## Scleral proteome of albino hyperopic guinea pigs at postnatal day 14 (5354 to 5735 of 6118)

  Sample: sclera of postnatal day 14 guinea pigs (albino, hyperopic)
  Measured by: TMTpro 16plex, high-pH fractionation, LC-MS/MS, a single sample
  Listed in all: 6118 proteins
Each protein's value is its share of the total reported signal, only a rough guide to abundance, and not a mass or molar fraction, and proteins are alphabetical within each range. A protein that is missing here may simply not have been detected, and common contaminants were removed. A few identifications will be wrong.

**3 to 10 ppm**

| Gene | Protein name |
| --- | --- |
| A0A286XB28 | Ig-like domain-containing protein |
| A0A286XEL2 | Ig-like domain-containing protein |
| A0A286XLI2 | Insulin-induced gene protein |
| AACS | Uncharacterized protein |
| AADAT | Aminotran_1_2 domain-containing protein |
| AAR2 | Uncharacterized protein |
| ACOX3 | Acyl-coenzyme A oxidase |
| ACP6 | Uncharacterized protein |
| ADGRL2 | Uncharacterized protein |
| AFAP1L2 | Uncharacterized protein |
| Ahsa2p | Aha1_N domain-containing protein |
| AK6 | Adenylate kinase isoenzyme 6 |
| AKT3 | Uncharacterized protein |
| ALKBH5 | 2OG-FeII_Oxy_2 domain-containing protein |
| ANKS3 | Uncharacterized protein |
| ANOS1 | Uncharacterized protein |
| ANXA13 | Annexin |
| AP5S1 | Uncharacterized protein |
| AP5Z1 | Uncharacterized protein |
| APOM | Uncharacterized protein |
| ARHGAP21 | Rho GTPase activating protein 21 |
| ARHGEF25 | Uncharacterized protein |
| ARID2 | AT-rich interaction domain 2 |
| ARID4B | ARID domain-containing protein |
| ARL14EP | ARF7EP_C domain-containing protein |
| Arl6ip4 | Uncharacterized protein |
| ARMC10 | Arm_2 domain-containing protein |
| ASAP3 | Uncharacterized protein |
| ATP11A | Phospholipid-transporting ATPase |
| ATP8B1 | Phospholipid-transporting ATPase |
| ATPAF1 | Uncharacterized protein |
| AUTS2 | Uncharacterized protein |
| B3GALT4 | Hexosyltransferase |
| B3GAT3 | Galactosylgalactosylxylosylprotein 3-beta-glucuronosyltransferase |
| BBS2 | Bardet-Biedl syndrome 2 protein homolog |
| BBX | HMG box domain-containing protein |
| BCCIP | BRCA2 and CDKN1A-interacting protein |
| BET1L | t-SNARE coiled-coil homology domain-containing protein |
| BFAR | Uncharacterized protein |
| BLOC1S3 | Biogenesis of lysosome-related organelles complex 1 subunit 3 |
| BMS1 | Bms1-type G domain-containing protein |
| BOP1 | Ribosome biogenesis protein BOP1 |
| BSDC1 | BSD domain-containing protein |
| BYSL | Uncharacterized protein |
| C12orf4 | FERRY endosomal RAB5 effector complex subunit 3 |
| C16orf70 | Phagophore assembly factor 1 |
| C1orf122 | Uncharacterized protein |
| C4orf33 | Uncharacterized protein |
| C6orf47 | Uncharacterized protein |
| C7orf25 | Uncharacterized protein |
| C8orf82 | Uncharacterized protein |
| CAB39L | Uncharacterized protein |
| CABIN1 | Uncharacterized protein |
| CACFD1 | Uncharacterized protein |
| CACNA2D2 | Calcium voltage-gated channel auxiliary subunit alpha2delta 2 |
| CACTIN | Uncharacterized protein |
| CADM2 | Uncharacterized protein |
| CAMSAP1 | Uncharacterized protein |
| CASC3 | Btz domain-containing protein |
| CASP10 | Uncharacterized protein |
| CBX8 | Chromo domain-containing protein |
| CCNK | Uncharacterized protein |
| CD5L | CD5 molecule like |
| CDC123 | Cell division cycle protein 123 homolog |
| CDC27 | Uncharacterized protein |
| CDC37L1 | CDC37_M domain-containing protein |
| CDH23 | Uncharacterized protein |
| CDK6 | Protein kinase domain-containing protein |
| CEMIP | G8 domain-containing protein |
| CEP170B | FHA domain-containing protein |
| Cep41 | Rhodanese domain-containing protein |
| CERCAM | Uncharacterized protein |
| Cfap410 | Uncharacterized protein |
| CHMP7 | LEM domain-containing protein |
| CHUK | Protein kinase domain-containing protein |
| Cln5 | Uncharacterized protein |
| CLNS1A | Uncharacterized protein |
| CMC1 | COX assembly mitochondrial protein |
| COA7 | Uncharacterized protein |
| COLGALT2 | Uncharacterized protein |
| COP1 | COP1, E3 ubiquitin ligase |
| CPLX4 | Uncharacterized protein |
| CPNE6 | C2 domain-containing protein |
| CRTC2 | Uncharacterized protein |
| CSTF2T | RRM domain-containing protein |
| CTDSP2 | FCP1 homology domain-containing protein |
| CTNNBIP1 | ICAT domain-containing protein |
| CXorf56 | STING ER exit protein |
| CXXC1 | CXXC finger protein 1 |
| CYB5D2 | Cytochrome b5 heme-binding domain-containing protein |
| CYLD | Uncharacterized protein |
| DAB2IP | Uncharacterized protein |
| DDX10 | RNA helicase |
| DGCR8 | Uncharacterized protein |
| DHCR24 | FAD-binding PCMH-type domain-containing protein |
| DHX37 | Uncharacterized protein |
| DHX8 | Uncharacterized protein |
| DMAP1 | Uncharacterized protein |
| Dnajc21 | Uncharacterized protein |
| DNM3 | Dynamin 3 |
| DOCK5 | Uncharacterized protein |
| DPEP3 | Dipeptidase |
| DPYD | Dihydropyrimidine dehydrogenase |
| DRP2 | Uncharacterized protein |
| DXO | RAI1 domain-containing protein |
| DYNC2LI1 | Uncharacterized protein |
| Eapp | Uncharacterized protein |
| ECSIT | ECSIT_Cterm domain-containing protein |
| ELAC1 | Uncharacterized protein |
| ENDOG | Uncharacterized protein |
| ENGASE | BRCT domain-containing protein |
| ENPP4 | Uncharacterized protein |
| ENPP6 | Uncharacterized protein |
| EPHA2 | EPH receptor A2 |
| EPHB4 | Uncharacterized protein |
| ERCC1 | Uncharacterized protein |
| EVI5 | Rab-GAP TBC domain-containing protein |
| EXOSC3 | KH_dom_type_1 domain-containing protein |
| EXOSC5 | Uncharacterized protein |
| F11 | Uncharacterized protein |
| F11R | Uncharacterized protein |
| Fam107b | Uncharacterized protein |
| FAM118B | SIR2_2 domain-containing protein |
| FAM171A2 | Uncharacterized protein |
| FAS | Uncharacterized protein |
| FAT1 | FAT atypical cadherin 1 |
| Fblim1 | Uncharacterized protein |
| FBXL12 | F-box domain-containing protein |
| FCHSD1 | Uncharacterized protein |
| FGD2 | Uncharacterized protein |
| FGFR2 | Fibroblast growth factor receptor |
| Fig4 | SAC domain-containing protein |
| FN3K | Uncharacterized protein |
| GAB2 | PH domain-containing protein |
| GALC | Glyco_hydro_59M domain-containing protein |
| GFPT2 | Uncharacterized protein |
| GFRA3 | Uncharacterized protein |
| GGA3 | Uncharacterized protein |
| GIGYF1 | GYF domain-containing protein |
| GLMN | Glomulin, FKBP associated protein |
| GPATCH8 | Uncharacterized protein |
| GPD1 | Glycerol-3-phosphate dehydrogenase |
| Gpr89a | Golgi pH regulator |
| GPT2 | Aminotran_1_2 domain-containing protein |
| GRK6 | G protein-coupled receptor kinase |
| GTPBP2 | Tr-type G domain-containing protein |
| GUCY2D | Guanylate cyclase |
| H0VC35 | Spectrin repeat containing nuclear envelope protein 1 |
| H0W3I1 | SMYLE_N domain-containing protein |
| HEATR5A | Uncharacterized protein |
| HECTD3 | Uncharacterized protein |
| HECW2 | Uncharacterized protein |
| HOMER2 | WH1 domain-containing protein |
| HSD3B7 | 3Beta_HSD domain-containing protein |
| HSF1 | HSF_DOMAIN domain-containing protein |
| HYKK | APH domain-containing protein |
| Ifi30 | Interferon-gamma-inducible-lysosomal thiol reductase |
| IFT140 | Intraflagellar transport 140 |
| IFT80 | WD_REPEATS_REGION domain-containing protein |
| IFT81 | Intraflagellar transport 81 |
| IFT88 | Uncharacterized protein |
| IGFALS | Uncharacterized protein |
| INTS1 | DUF3677 domain-containing protein |
| INTS14 | VWFA domain-containing protein |
| IRAK4 | Protein kinase domain-containing protein |
| ITCH | E3 ubiquitin-protein ligase |
| JPH2 | Uncharacterized protein |
| KALRN | Uncharacterized protein |
| KHDRBS3 | KH domain-containing protein |
| KHK | Uncharacterized protein |
| Kifap3 | Uncharacterized protein |
| Kpna2 | Importin subunit alpha |
| Krit1 | Uncharacterized protein |
| Lacc1 | Uncharacterized protein |
| LARP6 | HTH La-type RNA-binding domain-containing protein |
| LAS1L | Uncharacterized protein |
| LDHD | FAD-binding PCMH-type domain-containing protein |
| Lect2 | Uncharacterized protein |
| LEO1 | Uncharacterized protein |
| LGI1 | LRRCT domain-containing protein |
| LOC100713157 | SAM-dependent MTase RsmB/NOP-type domain-containing protein |
| LOC100714179 | Interferon-gamma-inducible GTPase IFGGC3 protein |
| LOC100714742 | C-type lectin domain-containing protein |
| LOC100715281 | 14_3_3 domain-containing protein |
| LOC100716676 | TPR_REGION domain-containing protein |
| LOC100716855 | Brix domain-containing protein |
| LOC100718700 | stearoyl-CoA 9-desaturase |
| LOC100721103 | TPR_REGION domain-containing protein |
| LOC100728966 | Galectin |
| LOC100730358 | Eukaryotic translation initiation factor 3 subunit B |
| LOC100732853 | Aldedh domain-containing protein |
| LZTS1 | Uncharacterized protein |
| MACROD2 | MACRO domain containing 2 |
| MAGI1 | Membrane associated guanylate kinase, WW and PDZ domain containing 1 |
| MAPK12 | Mitogen-activated protein kinase |
| MASP1 | Uncharacterized protein |
| MEAK7 | TLDc domain-containing protein |
| MED16 | Mediator of RNA polymerase II transcription subunit 16 |
| MEN1 | Uncharacterized protein |
| MET | Uncharacterized protein |
| MIGA2 | Uncharacterized protein |
| MINDY3 | DUF4205 domain-containing protein |
| Mmgt1 | Uncharacterized protein |
| MMS19 | Uncharacterized protein |
| MOCS3 | Adenylyltransferase and sulfurtransferase MOCS3 |
| MPPED2 | Metallophos domain-containing protein |
| MRPL2 | Ribosomal_L2_C domain-containing protein |
| MRPL39 | Uncharacterized protein |
| MRPL4 | Uncharacterized protein |
| MRPL51 | Uncharacterized protein |
| MRPL55 | Uncharacterized protein |
| MRPL58 | RF_PROK_I domain-containing protein |
| MRPS10 | Ribosomal_S10 domain-containing protein |
| MRPS25 | L51_S25_CI-B8 domain-containing protein |
| MTRR | Uncharacterized protein |
| MVB12B | Uncharacterized protein |
| MYL4 | Uncharacterized protein |
| NADK | Uncharacterized protein |
| NATD1 | N-acetyltransferase domain-containing protein |
| NBN | Nibrin |
| NCBP3 | Uncharacterized protein |
| NCKAP1L | Uncharacterized protein |
| NCKIPSD | SH3 domain-containing protein |
| NFASC | Uncharacterized protein |
| NFATC3 | RHD domain-containing protein |
| NFYA | Uncharacterized protein |
| NHP2 | Ribonucloprotein |
| NLGN1 | Neuroligin 1 |
| NLGN2 | COesterase domain-containing protein |
| NRBF2 | Uncharacterized protein |
| NTPCR | AAA domain-containing protein |
| NUBPL | Uncharacterized protein |
| NUDCD2 | CS domain-containing protein |
| NUDT1 | Nudix hydrolase domain-containing protein |
| NUPR1 | Uncharacterized protein |
| NXT1 | NTF2 domain-containing protein |
| NYNRIN | Integrase catalytic domain-containing protein |
| OPTC | Opticin |
| PAM | Uncharacterized protein |
| PARG | Uncharacterized protein |
| PAWR | Pro-apoptotic WT1 regulator |
| PCSK1N | Uncharacterized protein |
| PDCL | Phosducin domain-containing protein |
| PDE1C | Phosphodiesterase |
| PDGFD | Uncharacterized protein |
| PHETA2 | PH domain-containing protein |
| PHF21A | PHD-type domain-containing protein |
| Phf3 | TFIIS central domain-containing protein |
| PITPNC1 | Uncharacterized protein |
| PJA2 | RING-type domain-containing protein |
| PKD1 | Uncharacterized protein |
| PLCE1 | Phosphoinositide phospholipase C |
| PLCL1 | Phosphoinositide phospholipase C |
| PLXNC1 | Sema domain-containing protein |
| POLE4 | CBFD_NFYB_HMF domain-containing protein |
| POLR2H | DNA-directed RNA polymerases I, II, and III subunit RPABC3 |
| POLR2M | Uncharacterized protein |
| PPCDC | Flavoprotein domain-containing protein |
| PPCS | Uncharacterized protein |
| Pphln1 | Uncharacterized protein |
| PPM1E | PPM-type phosphatase domain-containing protein |
| PPP1R14A | Uncharacterized protein |
| PPP1R14B | Protein phosphatase 1 regulatory inhibitor subunit 14B |
| PPP2R3A | Uncharacterized protein |
| PPP3CC | Serine/threonine-protein phosphatase |
| PRCC | Uncharacterized protein |
| PREX1 | Phosphatidylinositol-3,4,5-trisphosphate dependent Rac exchange factor 1 |
| PRMT7 | Protein arginine N-methyltransferase |
| PRMT9 | TPR_REGION domain-containing protein |
| PRPF39 | Uncharacterized protein |
| PSD3 | Uncharacterized protein |
| PTPN13 | Tyrosine-protein phosphatase non-receptor type 13 |
| PTPRM | Protein tyrosine phosphatase, receptor type M |
| PTPRZ1 | Uncharacterized protein |
| PUS3 | tRNA pseudouridine synthase |
| PUS7L | TRUD domain-containing protein |
| QTRT2 | Queuine tRNA-ribosyltransferase accessory subunit 2 |
| RABL3 | Uncharacterized protein |
| RAPGEF1 | Uncharacterized protein |
| RASSF2 | Uncharacterized protein |
| Rbbp5 | WD_REPEATS_REGION domain-containing protein |
| RBCK1 | Uncharacterized protein |
| RBM15B | Uncharacterized protein |
| Rbm7 | RRM domain-containing protein |
| RFX5 | RFX-type winged-helix domain-containing protein |
| RHAG | Rh associated glycoprotein |
| RIN1 | Uncharacterized protein |
| RMC1 | Mic1 domain-containing protein |
| RNASEH2A | Ribonuclease |
| Rnf31 | Uncharacterized protein |
| RRP9 | WD_REPEATS_REGION domain-containing protein |
| RSL24D1 | TRASH domain-containing protein |
| RTF2 | Rtf2 domain-containing protein |
| SAMHD1 | Uncharacterized protein |
| SBF2 | Uncharacterized protein |
| SCAMP5 | Secretory carrier-associated membrane protein |
| SDHAF2 | Succinate dehydrogenase assembly factor 2, mitochondrial |
| SFSWAP | Uncharacterized protein |
| SH2B1 | SH2 domain-containing protein |
| SH3GL2 | Uncharacterized protein |
| SHPRH | Uncharacterized protein |
| SLC20A2 | Phosphate transporter |
| SLC39A11 | Uncharacterized protein |
| Slc4a2 | Anion exchange protein |
| SLC9A6 | Na_H_Exchanger domain-containing protein |
| SLU7 | Slu7 domain-containing protein |
| SMARCD1 | SWIB domain-containing protein |
| SMC2 | Structural maintenance of chromosomes protein |
| SMC5 | SMC_N domain-containing protein |
| Smg8 | Uncharacterized protein |
| SMPD1 | Sphingomyelin phosphodiesterase |
| SNIP1 | FHA domain-containing protein |
| SPATA5 | ATPase family gene 2 protein homolog A |
| SPECC1 | Calponin-homology (CH) domain-containing protein |
| SPG7 | AAA domain-containing protein |
| SPRYD3 | B30.2/SPRY domain-containing protein |
| SPTBN2 | Spectrin beta chain |
| ST3GAL1 | Uncharacterized protein |
| STIM2 | SAM domain-containing protein |
| STK11 | Protein kinase domain-containing protein |
| STX17 | t-SNARE coiled-coil homology domain-containing protein |
| STX1A | t-SNARE coiled-coil homology domain-containing protein |
| SULF2 | Extracellular sulfatase |
| SUOX | Cytochrome b5 heme-binding domain-containing protein |
| SYT6 | Uncharacterized protein |
| Tacc2 | TACC_C domain-containing protein |
| TAF11 | TAFII28 domain-containing protein |
| TAF7 | TAFII55_N domain-containing protein |
| Taf9 | Uncharacterized protein |
| TARSL2 | AA_TRNA_LIGASE_II domain-containing protein |
| TAX1BP1 | Tax1 binding protein 1 |
| TBC1D20 | Rab-GAP TBC domain-containing protein |
| TBRG4 | RAP domain-containing protein |
| TIGAR | Uncharacterized protein |
| TIMMDC1 | Uncharacterized protein |
| TMED8 | GOLD domain-containing protein |
| TMEM181 | Uncharacterized protein |
| TMEM259 | Uncharacterized protein |
| TMEM68 | PlsC domain-containing protein |
| TNFAIP8 | Uncharacterized protein |
| TNR | Uncharacterized protein |
| TOE1 | C3H1-type domain-containing protein |
| TP53BP2 | Uncharacterized protein |
| TRAF6 | TNF receptor-associated factor |
| TRIM33 | Uncharacterized protein |
| TRIM65 | Uncharacterized protein |
| TRMT1 | tRNA (guanine(26)-N(2))-dimethyltransferase |
| TRNAU1AP | RRM domain-containing protein |
| TTC17 | Uncharacterized protein |
| TTC7B | Uncharacterized protein |
| TTYH2 | Protein tweety homolog |
| TWNK | SF4 helicase domain-containing protein |
| UBAC2 | UBA domain-containing protein |
| UBAP1 | Uncharacterized protein |
| UBL3 | Ubiquitin-like protein |
| UBL7 | Uncharacterized protein |
| UBR5 | Ubiquitin protein ligase E3 component n-recognin 5 |
| UHRF2 | Uncharacterized protein |
| UPP1 | Uridine phosphorylase |
| USP13 | Ubiquitin carboxyl-terminal hydrolase |
| USP16 | Ubiquitin carboxyl-terminal hydrolase 16 |
| USP25 | Ubiquitin specific peptidase 25 |
| USP6NL | Rab-GAP TBC domain-containing protein |
| Utp14a | Uncharacterized protein |
| UTP3 | Sas10 domain-containing protein |
| VAMP8 | V-SNARE coiled-coil homology domain-containing protein |
| VGLL4 | Uncharacterized protein |
| VIRMA | Vir like m6A methyltransferase associated |
| VWA8 | VWFA domain-containing protein |
| WDR59 | Uncharacterized protein |
| WDR92 | WD_REPEATS_REGION domain-containing protein |
| WWOX | Uncharacterized protein |
| Xrn1 | 5'-3' exoribonuclease 1 |
| ZBTB14 | Uncharacterized protein |
| ZC3HAV1L | HTH_53 domain-containing protein |
| ZDHHC24 | Palmitoyltransferase |
| ZER1 | Uncharacterized protein |
| ZFAND6 | Uncharacterized protein |
| ZFC3H1 | Uncharacterized protein |
| ZFYVE19 | FYVE-type domain-containing protein |
| ZGPAT | Zinc finger CCCH-type with G patch domain-containing protein |
| ZNF148 | Uncharacterized protein |